Title: Toxoplasma gondii Uncharacterized protein (TGGT1_215220)

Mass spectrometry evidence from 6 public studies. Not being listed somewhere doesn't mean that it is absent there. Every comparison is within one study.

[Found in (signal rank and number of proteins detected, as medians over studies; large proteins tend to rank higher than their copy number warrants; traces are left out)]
• tachyzoites  rank 410 of 4400 (3 studies, 290 to 960)
• cultured cells  rank 520 of 2600 (1 study)

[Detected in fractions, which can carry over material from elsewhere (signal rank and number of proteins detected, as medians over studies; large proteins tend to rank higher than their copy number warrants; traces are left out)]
• tachyzoites, vesicle-depleted supernatant  rank 13 of 510 (1 study)
• tachyzoites, secreted proteins  rank 32 of 610 (1 study)

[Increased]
• Toxoplasma gondii infection vs uninfected, in cultured human cells: quantified only in infected (n=6)